## PP_2189 – DUF883 domain-containing protein in Pseudomonas putida [Q88KV0]

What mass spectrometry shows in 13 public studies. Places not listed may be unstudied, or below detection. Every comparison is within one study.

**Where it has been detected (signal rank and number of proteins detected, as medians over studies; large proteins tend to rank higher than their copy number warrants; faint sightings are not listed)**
cultured cells — #750 of 2000 (13 studies, middle half 640 to 1000)

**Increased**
engineered Pseudomonas putida KT2440 strain 2162 cells; fleQ deletion vs parent strain: 1.6x (n=4)
Pseudomonas putida KT2440 wild-type strain cultures; acetate vs glucose as carbon source: 1.6x (n=3)
Pseudomonas putida KT2440 engineered strain 2595; 24 h vs 8 h in deepwell plates: 1.9x (n=3)
Pseudomonas putida KT2440 engineered strain 2595; 48 h vs 8 h in deepwell plates: 1.8x (n=3)
Pseudomonas putida KT2440 engineered strain 2595; 24 h vs 8 h in tubes: 1.5x (n=3)
Pseudomonas putida KT2440 engineered strain 2595; 48 h vs 8 h in tubes: 2.4x (n=3)

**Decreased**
Pseudomonas putida KT2440 CRISPRi strains engineered for isoprenol production; CRISPRi PP_0368+PP_0437 vs control strain: 1.6x (n=3)
Pseudomonas putida KT2440 CRISPRi strains engineered for isoprenol production; CRISPRi PP_0368+PP_0751+PP_0812 vs control strain: 1.6x (n=3)
Pseudomonas putida KT2440 CRISPRi strains engineered for isoprenol production; CRISPRi PP_0368+PP_0751+PP_0813 vs control strain: 1.6x (n=3)
Pseudomonas putida KT2440 CRISPRi strains engineered for isoprenol production; CRISPRi PP_0368+PP_0812+PP_4189 vs control strain: 1.7x (n=3); this study has 4 more such comparisons
genome-reduced Pseudomonas putida KT2440 SEM1.4 cells grown on acetate minimal medium; acetate-evolved clone vs parental strain, both grown in 100 mM acetate: 2.9x (n=4)
genome-reduced Pseudomonas putida KT2440 SEM1.4 cells grown on acetate minimal medium; gacA E197K and fabB L77P double mutant vs parental strain, both grown in 100 mM acetate: 2.7x (n=4)